== Proteome of primary human aortic smooth muscle cells transfected with a non-targeting control siRNA (1 to 375 of 5254) ==

Primary human aortic smooth muscle cells were grown in culture and transfected with a non-targeting siRNA. They serve as the control for a knockdown of USP17, a deubiquitinase that stabilises the transcription factor KLF4. KLF4 pushes vascular smooth muscle cells from a contractile towards a synthetic, proliferative and matrix-secreting state, the state seen in aneurysm and atherosclerosis.

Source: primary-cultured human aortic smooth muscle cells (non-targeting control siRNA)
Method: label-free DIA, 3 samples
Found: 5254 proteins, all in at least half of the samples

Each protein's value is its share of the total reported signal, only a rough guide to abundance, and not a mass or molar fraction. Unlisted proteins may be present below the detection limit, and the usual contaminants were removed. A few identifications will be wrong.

VIM, Vimentin [P08670]; 40000 ppm
ACTB, Actin, cytoplasmic 1 [P60709]; 29000 ppm
ACTG1, Actin, cytoplasmic 2 [P63261]; 29000 ppm
ANXA2, Annexin A2 [P07355]; 15000 ppm
LGALS1, Galectin-1 [P09382]; 14000 ppm
ANXA2P2, Putative annexin A2-like protein [A6NMY6]; 13000 ppm
AHNAK2, Protein AHNAK2 [Q8IVF2]; 9400 ppm
HNRNPC, Heterogeneous nuclear ribonucleoproteins C1/C2 [P07910]; 8900 ppm
HNRNPK, Heterogeneous nuclear ribonucleoprotein K [P61978]; 8100 ppm
GAPDH, Glyceraldehyde-3-phosphate dehydrogenase [P04406]; 7700 ppm
CALR, Calreticulin [P27797]; 7400 ppm
S100A6, Protein S100-A6 [P06703]; 7300 ppm
PKM, Pyruvate kinase PKM [P14618]; 7000 ppm
CALU, Calumenin [O43852]; 6200 ppm
TXN, Thioredoxin [P10599]; 5900 ppm
CKAP4, Cytoskeleton-associated protein 4 [Q07065]; 5800 ppm
MYH9, Myosin-9 [P35579]; 5800 ppm
HSP90AB1, Heat shock protein HSP 90-beta [P08238]; 5700 ppm
S100A10, Protein S100-A10 [P60903]; 5600 ppm
HSP90AB3P, Putative heat shock protein HSP 90-beta-3 [Q58FF7]; 5500 ppm
ANXA5, Annexin A5 [P08758]; 5500 ppm
LMNA, Prelamin-A/C [P02545]; 5200 ppm
RTN4, Reticulon-4 [Q9NQC3]; 4900 ppm
H4C1, Histone H4 [P62805]; 4600 ppm
AHNAK, Neuroblast differentiation-associated protein AHNAK [Q09666]; 4400 ppm
RPL11, Large ribosomal subunit protein uL5 [P62913]; 4000 ppm
PPIA, Peptidyl-prolyl cis-trans isomerase A [P62937]; 3900 ppm
HSPA5, Endoplasmic reticulum chaperone BiP [P11021]; 3900 ppm
CAVIN1, Caveolae-associated protein 1 [Q6NZI2]; 3700 ppm
GSTO1, Glutathione S-transferase omega-1 [P78417]; 3700 ppm
PPIAL4C, Peptidyl-prolyl cis-trans isomerase A-like 4C [A0A0B4J2A2]; 3500 ppm
ENO1, Alpha-enolase [P06733]; 3500 ppm
EEF2, Elongation factor 2 [P13639]; 3500 ppm
PPIAL4F, Peptidyl-prolyl cis-trans isomerase A-like 4F [P0DN26]; 3500 ppm
SERPINH1, Serpin H1 [P50454]; 3500 ppm
H1-2, Histone H1.2 [P16403]; 3500 ppm
HNRNPA2B1, Heterogeneous nuclear ribonucleoproteins A2/B1 [P22626]; 3500 ppm
PPIAL4G, Peptidyl-prolyl cis-trans isomerase A-like 4G [P0DN37]; 3200 ppm
H1-4, Histone H1.4 [P10412]; 3200 ppm
CTSB, Cathepsin B [P07858]; 3200 ppm
ANXA1, Annexin A1 [P04083]; 3200 ppm
HSPA8, Heat shock cognate 71 kDa protein [P11142]; 3100 ppm
COL1A1, Collagen alpha-1(I) chain [P02452]; 3100 ppm
EEF1A1P5, Putative elongation factor 1-alpha-like 3 [Q5VTE0]; 3100 ppm
NME2P1, Putative nucleoside diphosphate kinase [O60361]; 3100 ppm
EEF1A1, Elongation factor 1-alpha 1 [P68104]; 3000 ppm
YWHAZ, 14-3-3 protein zeta/delta [P63104]; 3000 ppm
HSP90B1, Endoplasmin [P14625]; 2900 ppm
NME2, Nucleoside diphosphate kinase B [P22392]; 2900 ppm
H1-5, Histone H1.5 [P16401]; 2900 ppm
PFN1, Profilin-1 [P07737]; 2800 ppm
CAP1, Adenylyl cyclase-associated protein 1 [Q01518]; 2600 ppm
HSPB1, Heat shock protein beta-1 [P04792]; 2600 ppm
NCL, Nucleolin [P19338]; 2600 ppm
CALM2, Calmodulin-2 [P0DP24]; 2600 ppm
PRDX6, Peroxiredoxin-6 [P30041]; 2600 ppm
SRSF3, Serine/arginine-rich splicing factor 3 [P84103]; 2500 ppm
NPM1, Nucleophosmin [P06748]; 2500 ppm
RPLP2, Large ribosomal subunit protein P2 [P05387]; 2400 ppm
CFL1, Cofilin-1 [P23528]; 2400 ppm
PRDX1, Peroxiredoxin-1 [Q06830]; 2300 ppm
TXNDC5, Thioredoxin domain-containing protein 5 [Q8NBS9]; 2300 ppm
YWHAE, 14-3-3 protein epsilon [P62258]; 2300 ppm
PDIA6, Protein disulfide-isomerase A6 [Q15084]; 2300 ppm
ATP5F1A, ATP synthase F(1) complex subunit alpha, mitochondrial [P25705]; 2300 ppm
GSTP1, Glutathione S-transferase P [P09211]; 2200 ppm
P4HB, Protein disulfide-isomerase [P07237]; 2200 ppm
FKBP10, Peptidyl-prolyl cis-trans isomerase FKBP10 [Q96AY3]; 2200 ppm
RPL23A, Large ribosomal subunit protein uL23 [P62750]; 2100 ppm
FLNA, Filamin-A [P21333]; 2100 ppm
TAGLN2, Transgelin-2 [P37802]; 2100 ppm
RPS6, Small ribosomal subunit protein eS6 [P62753]; 2100 ppm
STMN1, Stathmin [P16949]; 2000 ppm
SH3BGRL3, SH3 domain-binding glutamic acid-rich-like protein 3 [Q9H299]; 1900 ppm
PLEC, Plectin [Q15149]; 1900 ppm
RPL6, Large ribosomal subunit protein eL6 [Q02878]; 1900 ppm
RPL23, Large ribosomal subunit protein uL14 [P62829]; 1900 ppm
MYL12A, Myosin regulatory light chain 12A [P19105]; 1800 ppm
MYL12B, Myosin regulatory light chain 12B [O14950]; 1800 ppm
RPS4X, Small ribosomal subunit protein eS4, X isoform [P62701]; 1800 ppm
RCN3, Reticulocalbin-3 [Q96D15]; 1800 ppm
RPS12, Small ribosomal subunit protein eS12 [P25398]; 1800 ppm
RPS8, Small ribosomal subunit protein eS8 [P62241]; 1700 ppm
S100A11, Protein S100-A11 [P31949]; 1700 ppm
HNRNPA1, Heterogeneous nuclear ribonucleoprotein A1 [P09651]; 1700 ppm
RPL12, Large ribosomal subunit protein uL11 [P30050]; 1700 ppm
RPS4Y2, Small ribosomal subunit protein eS4, Y isoform 2 [Q8TD47]; 1700 ppm
RPS28, Small ribosomal subunit protein eS28 [P62857]; 1700 ppm
HNRNPA1L2, Heterogeneous nuclear ribonucleoprotein A1-like 2 [Q32P51]; 1700 ppm
RPL8, Large ribosomal subunit protein uL2 [P62917]; 1700 ppm
BANF1, Barrier-to-autointegration factor [O75531]; 1600 ppm
KCTD12, BTB/POZ domain-containing protein KCTD12 [Q96CX2]; 1600 ppm
PDIA3, Protein disulfide-isomerase A3 [P30101]; 1600 ppm
RPS14, Small ribosomal subunit protein uS11 [P62263]; 1600 ppm
RPS19, Small ribosomal subunit protein eS19 [P39019]; 1600 ppm
EIF5AL1, Eukaryotic translation initiation factor 5A-1-like [Q6IS14]; 1600 ppm
TPI1, Triosephosphate isomerase [P60174]; 1500 ppm
RPS3, Small ribosomal subunit protein uS3 [P23396]; 1500 ppm
COL1A2, Collagen alpha-2(I) chain [P08123]; 1500 ppm
ALDOA, Fructose-bisphosphate aldolase A [P04075]; 1500 ppm
EIF5A, Eukaryotic translation initiation factor 5A-1 [P63241]; 1500 ppm
MDH2, Malate dehydrogenase, mitochondrial [P40926]; 1500 ppm
HSPD1, 60 kDa heat shock protein, mitochondrial [P10809]; 1500 ppm
DPYSL2, Dihydropyrimidinase-related protein 2 [Q16555]; 1500 ppm
RPL13A, Large ribosomal subunit protein uL13 [P40429]; 1500 ppm
CRMP1, Dihydropyrimidinase-related protein 1 [Q14194]; 1400 ppm
RPL38, Large ribosomal subunit protein eL38 [P63173]; 1400 ppm
RPLP1, Large ribosomal subunit protein P1 [P05386]; 1400 ppm
PKLR, Pyruvate kinase PKLR [P30613]; 1400 ppm
RPL22, Large ribosomal subunit protein eL22 [P35268]; 1400 ppm
MYL6, Myosin light polypeptide 6 [P60660]; 1400 ppm
RPL36, Large ribosomal subunit protein eL36 [Q9Y3U8]; 1400 ppm
GANAB, Neutral alpha-glucosidase AB [Q14697]; 1400 ppm
RPL13AP3, Putative ribosomal protein uL13-like [Q6NVV1]; 1300 ppm
HSPA9, Stress-70 protein, mitochondrial [P38646]; 1300 ppm
RPL27, Large ribosomal subunit protein eL27 [P61353]; 1300 ppm
STIP1, Stress-induced-phosphoprotein 1 [P31948]; 1300 ppm
ATP5F1B, ATP synthase F(1) complex subunit beta, mitochondrial [P06576]; 1300 ppm
MVP, Major vault protein [Q14764]; 1300 ppm
PGRMC2, Membrane-associated progesterone receptor component 2 [O15173]; 1300 ppm
UBE2V1, Ubiquitin-conjugating enzyme E2 variant 1 [Q13404]; 1300 ppm
RPL4, Large ribosomal subunit protein uL4 [P36578]; 1200 ppm
TPM3, Tropomyosin alpha-3 chain [P06753]; 1200 ppm
ZYX, Zyxin [Q15942]; 1200 ppm
PRKCSH, Glucosidase 2 subunit beta [P14314]; 1200 ppm
MAP4, Microtubule-associated protein 4 [P27816]; 1200 ppm
RPS9, Small ribosomal subunit protein uS4 [P46781]; 1200 ppm
SNRNP70, U1 small nuclear ribonucleoprotein 70 kDa [P08621]; 1200 ppm
CLTA, Clathrin light chain A [P09496]; 1200 ppm
RACK1, Small ribosomal subunit protein RACK1 [P63244]; 1200 ppm
CAPZB, F-actin-capping protein subunit beta [P47756]; 1200 ppm
CLTC, Clathrin heavy chain 1 [Q00610]; 1200 ppm
CAV1, Caveolin-1 [Q03135]; 1200 ppm
PRDX2, Peroxiredoxin-2 [P32119]; 1200 ppm
TMSB4X, Thymosin beta-4 [P62328]; 1200 ppm
UCHL1, Ubiquitin carboxyl-terminal hydrolase isozyme L1 [P09936]; 1200 ppm
FAU, Ubiquitin-like FUBI-ribosomal protein eS30 fusion protein [P62861]; 1100 ppm
HYOU1, Hypoxia up-regulated protein 1 [Q9Y4L1]; 1100 ppm
RPS16, Small ribosomal subunit protein uS9 [P62249]; 1100 ppm
LDHA, L-lactate dehydrogenase A chain [P00338]; 1100 ppm
SPTAN1, Spectrin alpha chain, non-erythrocytic 1 [Q13813]; 1100 ppm
HNRNPD, Heterogeneous nuclear ribonucleoprotein D0 [Q14103]; 1100 ppm
RPS11, Small ribosomal subunit protein uS17 [P62280]; 1100 ppm
HSPA6, Heat shock 70 kDa protein 6 [P17066]; 1100 ppm
WDR1, WD repeat-containing protein 1 [O75083]; 1100 ppm
SRSF1, Serine/arginine-rich splicing factor 1 [Q07955]; 1100 ppm
MIF, Macrophage migration inhibitory factor [P14174]; 1100 ppm
CORO1C, Coronin-1C [Q9ULV4]; 1100 ppm
FABP5, Fatty acid-binding protein 5 [Q01469]; 1100 ppm
RPL31, Large ribosomal subunit protein eL31 [P62899]; 1100 ppm
VCL, Vinculin [P18206]; 1100 ppm
HSPB6, Heat shock protein beta-6 [O14558]; 1100 ppm
RPL9, Large ribosomal subunit protein uL6 [P32969]; 1000 ppm
RPL7, Large ribosomal subunit protein uL30 [P18124]; 1000 ppm
RPL13, Large ribosomal subunit protein eL13 [P26373]; 1000 ppm
ACTN1, Alpha-actinin-1 [P12814]; 1000 ppm
TKT, Transketolase [P29401]; 1000 ppm
TAGLN, Transgelin [Q01995]; 1000 ppm
SPTBN1, Spectrin beta chain, non-erythrocytic 1 [Q01082]; 1000 ppm
PLS3, Plastin-3 [P13797]; 1000 ppm
CCT3, T-complex protein 1 subunit gamma [P49368]; 990 ppm
UBE2NL, Putative ubiquitin-conjugating enzyme E2 N-like [Q5JXB2]; 990 ppm
RANBP1, Ran-specific GTPase-activating protein [P43487]; 980 ppm
RPL10A, Large ribosomal subunit protein uL1 [P62906]; 960 ppm
RPL7A, Large ribosomal subunit protein eL8 [P62424]; 950 ppm
ANXA6, Annexin A6 [P08133]; 940 ppm
RPL27A, Large ribosomal subunit protein uL15 [P46776]; 930 ppm
UBE2N, Ubiquitin-conjugating enzyme E2 N [P61088]; 930 ppm
VCP, Transitional endoplasmic reticulum ATPase [P55072]; 930 ppm
FCHSD2, F-BAR and double SH3 domains protein 2 [O94868]; 920 ppm
MOGS, Mannosyl-oligosaccharide glucosidase [Q13724]; 920 ppm
TRAP1, Heat shock protein 75 kDa, mitochondrial [Q12931]; 920 ppm
PPIB, Peptidyl-prolyl cis-trans isomerase B [P23284]; 910 ppm
RPL15, Large ribosomal subunit protein eL15 [P61313]; 910 ppm
CAPZA1, F-actin-capping protein subunit alpha-1 [P52907]; 900 ppm
EIF4A1, Eukaryotic initiation factor 4A-I [P60842]; 900 ppm
HSP90AA1, Heat shock protein HSP 90-alpha [P07900]; 900 ppm
RAD23B, UV excision repair protein RAD23 homolog B [P54727]; 890 ppm
TLN1, Talin-1 [Q9Y490]; 880 ppm
PRDX5, Peroxiredoxin-5, mitochondrial [P30044]; 880 ppm
APRT, Adenine phosphoribosyltransferase [P07741]; 870 ppm
DPYSL3, Dihydropyrimidinase-related protein 3 [Q14195]; 870 ppm
POTEF, POTE ankyrin domain family member F [A5A3E0]; 870 ppm
RPS7, Small ribosomal subunit protein eS7 [P62081]; 870 ppm
NACA4P, Putative nascent polypeptide-associated complex subunit alpha-like protein [Q9BZK3]; 870 ppm
AHCY, Adenosylhomocysteinase [P23526]; 860 ppm
HSPE1, 10 kDa heat shock protein, mitochondrial [P61604]; 850 ppm
LASP1, LIM and SH3 domain protein 1 [Q14847]; 850 ppm
EEF1B2, Elongation factor 1-beta [P24534]; 850 ppm
FLNC, Filamin-C [Q14315]; 850 ppm
POTEE, POTE ankyrin domain family member E [Q6S8J3]; 840 ppm
YWHAQ, 14-3-3 protein theta [P27348]; 840 ppm
PLIN3, Perilipin-3 [O60664]; 840 ppm
RCN1, Reticulocalbin-1 [Q15293]; 830 ppm
ATP5ME, ATP synthase F(0) complex subunit e, mitochondrial [P56385]; 830 ppm
MSN, Moesin [P26038]; 830 ppm
GLO1, Lactoylglutathione lyase [Q04760]; 820 ppm
LDHB, L-lactate dehydrogenase B chain [P07195]; 820 ppm
NACA, Nascent polypeptide-associated complex subunit alpha [Q13765]; 820 ppm
TUBB, Tubulin beta chain [P07437]; 820 ppm
ACOT7, Cytosolic acyl coenzyme A thioester hydrolase [O00154]; 810 ppm
CD59, CD59 glycoprotein [P13987]; 810 ppm
PSAP, Prosaposin [P07602]; 810 ppm
OGFRL1, Opioid growth factor receptor-like protein 1 [Q5TC84]; 800 ppm
SFPQ, Splicing factor, proline- and glutamine-rich [P23246]; 800 ppm
RPS4Y1, Small ribosomal subunit protein eS4, Y isoform 1 [P22090]; 790 ppm
HNRNPA3, Heterogeneous nuclear ribonucleoprotein A3 [P51991]; 790 ppm
PALLD, Palladin [Q8WX93]; 790 ppm
EIF6, Eukaryotic translation initiation factor 6 [P56537]; 780 ppm
EIF3A, Eukaryotic translation initiation factor 3 subunit A [Q14152]; 780 ppm
RPS15, Small ribosomal subunit protein uS19 [P62841]; 780 ppm
NANS, N-acetylneuraminate-9-phosphate synthase [Q9NR45]; 770 ppm
AKAP12, A-kinase anchor protein 12 [Q02952]; 770 ppm
PGK1, Phosphoglycerate kinase 1 [P00558]; 770 ppm
RPS18, Small ribosomal subunit protein uS13 [P62269]; 770 ppm
G6PD, Glucose-6-phosphate 1-dehydrogenase [P11413]; 770 ppm
CANX, Calnexin [P27824]; 760 ppm
RPS13, Small ribosomal subunit protein uS15 [P62277]; 750 ppm
GSN, Gelsolin [P06396]; 750 ppm
COPA, Coatomer subunit alpha [P53621]; 750 ppm
RPS26, Small ribosomal subunit protein eS26 [P62854]; 740 ppm
RPN1, Dolichyl-diphosphooligosaccharide--protein glycosyltransferase subunit 1 [P04843]; 740 ppm
RPS26P11, Putative ribosomal protein eS26-like [Q5JNZ5]; 730 ppm
RPL35A, Large ribosomal subunit protein eL33 [P18077]; 730 ppm
CAPN2, Calpain-2 catalytic subunit [P17655]; 720 ppm
ANPEP, Aminopeptidase N [P15144]; 720 ppm
GDI2, Rab GDP dissociation inhibitor beta [P50395]; 710 ppm
NAMPT, Nicotinamide phosphoribosyltransferase [P43490]; 710 ppm
SYNCRIP, Heterogeneous nuclear ribonucleoprotein Q [O60506]; 710 ppm
FKBP1A, Peptidyl-prolyl cis-trans isomerase FKBP1A [P62942]; 700 ppm
RNH1, Ribonuclease inhibitor [P13489]; 700 ppm
PGRMC1, Membrane-associated progesterone receptor component 1 [O00264]; 700 ppm
RPS25, Small ribosomal subunit protein eS25 [P62851]; 700 ppm
DSTN, Destrin [P60981]; 690 ppm
KRT7, Keratin, type II cytoskeletal 7 [P08729]; 690 ppm
FUBP1, Far upstream element-binding protein 1 [Q96AE4]; 690 ppm
RPSA, Small ribosomal subunit protein uS2 [P08865]; 680 ppm
EIF3C, Eukaryotic translation initiation factor 3 subunit C [Q99613]; 680 ppm
EIF3CL, Eukaryotic translation initiation factor 3 subunit C-like protein [B5ME19]; 680 ppm
RPS17, Small ribosomal subunit protein eS17 [P08708]; 680 ppm
ARPC4, Actin-related protein 2/3 complex subunit 4 [P59998]; 670 ppm
PSMC1, 26S proteasome regulatory subunit 4 [P62191]; 670 ppm
YBX1, Y-box-binding protein 1 [P67809]; 670 ppm
RPS21, Small ribosomal subunit protein eS21 [P63220]; 660 ppm
HNRNPCL1, Heterogeneous nuclear ribonucleoprotein C-like 1 [O60812]; 660 ppm
CTSD, Cathepsin D [P07339]; 660 ppm
PDLIM7, PDZ and LIM domain protein 7 [Q9NR12]; 660 ppm
RAN, GTP-binding nuclear protein Ran [P62826]; 660 ppm
SH3GL2, Endophilin-A1 [Q99962]; 650 ppm
CLIC1, Chloride intracellular channel protein 1 [O00299]; 650 ppm
RPS3A, Small ribosomal subunit protein eS1 [P61247]; 650 ppm
KHSRP, Far upstream element-binding protein 2 [Q92945]; 650 ppm
CLNS1A, Methylosome subunit pICln [P54105]; 650 ppm
HMGA1, High mobility group protein HMG-I/HMG-Y [P17096]; 650 ppm
SSB, Lupus La protein [P05455]; 650 ppm
GLUD2, Glutamate dehydrogenase 2, mitochondrial [P49448]; 640 ppm
ITGB1, Integrin beta-1 [P05556]; 630 ppm
PHGDH, D-3-phosphoglycerate dehydrogenase [O43175]; 630 ppm
IGF2BP3, Insulin-like growth factor 2 mRNA-binding protein 3 [O00425]; 630 ppm
TGM2, Protein-glutamine gamma-glutamyltransferase 2 [P21980]; 630 ppm
ERP29, Endoplasmic reticulum resident protein 29 [P30040]; 630 ppm
HNRNPCL2, Heterogeneous nuclear ribonucleoprotein C-like 2 [B2RXH8]; 620 ppm
PDIA4, Protein disulfide-isomerase A4 [P13667]; 620 ppm
PYGB, Glycogen phosphorylase, brain form [P11216]; 620 ppm
UBA1, Ubiquitin-like modifier-activating enzyme 1 [P22314]; 620 ppm
RRBP1, Ribosome-binding protein 1 [Q9P2E9]; 620 ppm
CDV3, Protein CDV3 homolog [Q9UKY7]; 620 ppm
ST13P4, Putative protein FAM10A4 [Q8IZP2]; 620 ppm
LMNB2, Lamin-B2 [Q03252]; 620 ppm
ST13P5, Putative protein FAM10A5 [Q8NFI4]; 620 ppm
ACTR2, Actin-related protein 2 [P61160]; 610 ppm
GLUD1, Glutamate dehydrogenase 1, mitochondrial [P00367]; 610 ppm
RNPS1, RNA-binding protein with serine-rich domain 1 [Q15287]; 610 ppm
CCDC50, Coiled-coil domain-containing protein 50 [Q8IVM0]; 610 ppm
CCT8, T-complex protein 1 subunit theta [P50990]; 610 ppm
PGD, 6-phosphogluconate dehydrogenase, decarboxylating [P52209]; 610 ppm
LCP1, Plastin-2 [P13796]; 600 ppm
UBE2L3, Ubiquitin-conjugating enzyme E2 L3 [P68036]; 600 ppm
SH3GL1, Endophilin-A2 [Q99961]; 600 ppm
TPM4, Tropomyosin alpha-4 chain [P67936]; 600 ppm
GLRX, Glutaredoxin-1 [P35754]; 590 ppm
ST13, Hsc70-interacting protein [P50502]; 590 ppm
NONO, Non-POU domain-containing octamer-binding protein [Q15233]; 590 ppm
MYOF, Myoferlin [Q9NZM1]; 580 ppm
RPL39P5, Putative ribosomal protein eL39-like 5 [Q59GN2]; 580 ppm
EIF4G1, Eukaryotic translation initiation factor 4 gamma 1 [Q04637]; 580 ppm
YWHAB, 14-3-3 protein beta/alpha [P31946]; 580 ppm
ITGA5, Integrin alpha-5 [P08648]; 580 ppm
DYNLRB2, Dynein light chain roadblock-type 2 [Q8TF09]; 570 ppm
SULT1E1, Sulfotransferase 1E1 [P49888]; 570 ppm
CCT7, T-complex protein 1 subunit eta [Q99832]; 570 ppm
CNBP, CCHC-type zinc finger nucleic acid binding protein [P62633]; 570 ppm
SET, Protein SET [Q01105]; 570 ppm
RPL18, Large ribosomal subunit protein eL18 [Q07020]; 560 ppm
GARS1, Glycine--tRNA ligase [P41250]; 560 ppm
ERP44, Endoplasmic reticulum resident protein 44 [Q9BS26]; 560 ppm
SRSF8, Serine/arginine-rich splicing factor 8 [Q9BRL6]; 560 ppm
SETSIP, Protein SETSIP [P0DME0]; 560 ppm
RPL5, Large ribosomal subunit protein uL18 [P46777]; 550 ppm
SND1, Staphylococcal nuclease domain-containing protein 1 [Q7KZF4]; 550 ppm
TUBB4A, Tubulin beta-4A chain [P04350]; 550 ppm
GNAI2, Guanine nucleotide-binding protein G(i) subunit alpha-2 [P04899]; 550 ppm
LMAN1, Protein ERGIC-53 [P49257]; 540 ppm
UBE2K, Ubiquitin-conjugating enzyme E2 K [P61086]; 540 ppm
ATP5PB, ATP synthase peripheral stalk subunit b, mitochondrial [P24539]; 540 ppm
TMOD3, Tropomodulin-3 [Q9NYL9]; 540 ppm
XRCC6, X-ray repair cross-complementing protein 6 [P12956]; 540 ppm
NT5E, 5'-nucleotidase [P21589]; 540 ppm
TUBB4B, Tubulin beta-4B chain [P68371]; 540 ppm
SEC22B, Vesicle-trafficking protein SEC22b [O75396]; 540 ppm
MT-CO2, Cytochrome c oxidase subunit 2 [P00403]; 540 ppm
PEX1, Peroxisomal ATPase PEX1 [O43933]; 540 ppm
STAU1, Double-stranded RNA-binding protein Staufen homolog 1 [O95793]; 540 ppm
CYB5R3, NADH-cytochrome b5 reductase 3 [P00387]; 540 ppm
HNRNPU, Heterogeneous nuclear ribonucleoprotein U [Q00839]; 530 ppm
HECTD3, E3 ubiquitin-protein ligase HECTD3 [Q5T447]; 530 ppm
PSMA7, Proteasome subunit alpha type-7 [O14818]; 530 ppm
EIF4H, Eukaryotic translation initiation factor 4H [Q15056]; 530 ppm
DLST, Dihydrolipoyllysine-residue succinyltransferase component of 2-oxoglutarate dehydrogenase complex, mitochondrial [P36957]; 530 ppm
CAPNS1, Calpain small subunit 1 [P04632]; 530 ppm
RPL24, Large ribosomal subunit protein eL24 [P83731]; 530 ppm
RPS15A, Small ribosomal subunit protein uS8 [P62244]; 530 ppm
ADH5, Alcohol dehydrogenase class-3 [P11766]; 530 ppm
ATP1A1, Sodium/potassium-transporting ATPase subunit alpha-1 [P05023]; 530 ppm
LRP1, Prolow-density lipoprotein receptor-related protein 1 [Q07954]; 530 ppm
NDUFA2, NADH dehydrogenase [ubiquinone] 1 alpha subcomplex subunit 2 [O43678]; 530 ppm
RAB7A, Ras-related protein Rab-7a [P51149]; 530 ppm
ARHGDIA, Rho GDP-dissociation inhibitor 1 [P52565]; 530 ppm
COPE, Coatomer subunit epsilon [O14579]; 520 ppm
LOX, Protein-lysine 6-oxidase [P28300]; 520 ppm
RPL10, Large ribosomal subunit protein uL16 [P27635]; 520 ppm
TARS1, Threonine--tRNA ligase 1, cytoplasmic [P26639]; 520 ppm
CUTA, Protein CutA [O60888]; 520 ppm
ACTN4, Alpha-actinin-4 [O43707]; 520 ppm
ACLY, ATP-citrate synthase [P53396]; 520 ppm
ANP32B, Acidic leucine-rich nuclear phosphoprotein 32 family member B [Q92688]; 520 ppm
RPL30, Large ribosomal subunit protein eL30 [P62888]; 510 ppm
CCN2, CCN family member 2 [P29279]; 510 ppm
PAPSS2, Bifunctional 3'-phosphoadenosine 5'-phosphosulfate synthase 2 [O95340]; 510 ppm
CDC42, Cell division control protein 42 homolog [P60953]; 510 ppm
LMNB1, Lamin-B1 [P20700]; 510 ppm
IGFBP7, Insulin-like growth factor-binding protein 7 [Q16270]; 500 ppm
VAT1, Synaptic vesicle membrane protein VAT-1 homolog [Q99536]; 500 ppm
EEF1D, Elongation factor 1-delta [P29692]; 500 ppm
SEC31A, Protein transport protein Sec31A [O94979]; 500 ppm
DYNLRB1, Dynein light chain roadblock-type 1 [Q9NP97]; 500 ppm
UGDH, UDP-glucose 6-dehydrogenase [O60701]; 490 ppm
ACP1, Low molecular weight phosphotyrosine protein phosphatase [P24666]; 490 ppm
AK1, Adenylate kinase isoenzyme 1 [P00568]; 490 ppm
TUFM, Elongation factor Tu, mitochondrial [P49411]; 490 ppm
PABPC4, Polyadenylate-binding protein 4 [Q13310]; 490 ppm
DCTN2, Dynactin subunit 2 [Q13561]; 490 ppm
RPLP0, Large ribosomal subunit protein uL10 [P05388]; 490 ppm
ILF3, Interleukin enhancer-binding factor 3 [Q12906]; 480 ppm
HADHA, Trifunctional enzyme subunit alpha, mitochondrial [P40939]; 480 ppm
RPS20, Small ribosomal subunit protein uS10 [P60866]; 480 ppm
CCT5, T-complex protein 1 subunit epsilon [P48643]; 480 ppm
FSCN1, Fascin [Q16658]; 480 ppm
COTL1, Coactosin-like protein [Q14019]; 480 ppm
MDH1, Malate dehydrogenase, cytoplasmic [P40925]; 480 ppm
RPLP0P6, Putative ribosomal protein uL10-like [Q8NHW5]; 480 ppm
SBDS, Ribosome maturation protein SBDS [Q9Y3A5]; 470 ppm
HMGA2, High mobility group protein HMGI-C [P52926]; 470 ppm
RPL10L, Ribosomal protein uL16-like [Q96L21]; 470 ppm
PSME1, Proteasome activator complex subunit 1 [Q06323]; 460 ppm
PGAM4, Probable phosphoglycerate mutase 4 [Q8N0Y7]; 460 ppm
PSMB7, Proteasome subunit beta type-7 [Q99436]; 460 ppm
STMN2, Stathmin-2 [Q93045]; 460 ppm
HNRNPUL2, Heterogeneous nuclear ribonucleoprotein U-like protein 2 [Q1KMD3]; 460 ppm
CAPZA2, F-actin-capping protein subunit alpha-2 [P47755]; 460 ppm
SRP9, Signal recognition particle 9 kDa protein [P49458]; 460 ppm
IQGAP1, Ras GTPase-activating-like protein IQGAP1 [P46940]; 460 ppm
PGAM1, Phosphoglycerate mutase 1 [P18669]; 460 ppm
CALD1, Caldesmon [Q05682]; 460 ppm
G3BP1, Ras GTPase-activating protein-binding protein 1 [Q13283]; 450 ppm

The most abundant proteins are vimentin, cytoplasmic actins, annexin A2 and galectin-1. Endoplasmic reticulum chaperones and collagen-handling proteins such as calreticulin, calumenin, BiP, serpin H1 and collagen I also rank high, as expected for smooth muscle cells in culture, which typically adopt a secretory, synthetic phenotype. Several pseudogene or paralog entries, such as ANXA2P2 and the PPIAL4 family, probably reflect peptides shared with their parent proteins rather than independent expression.